## PF3D7_0320000 Protein phosphatase inhibitor 2 in Plasmodium falciparum

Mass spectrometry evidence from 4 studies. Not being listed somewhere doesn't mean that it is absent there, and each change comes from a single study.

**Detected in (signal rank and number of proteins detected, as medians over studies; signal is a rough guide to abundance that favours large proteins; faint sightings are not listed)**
- stage V gametocytes: rank 460 of 2300 (1 study)
- asexual blood stage (Plasmodium falciparum with Homo sapiens): rank 2100 of 5900 (1 study)
- cultured cells: rank 1800 of 3800 (2 studies, 1200 to 2400)

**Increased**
- Plasmodium falciparum IGP2 gametocytes in cultured human red blood cells | DPL deletion vs wild type, day 9 | 2.7-fold (n=4)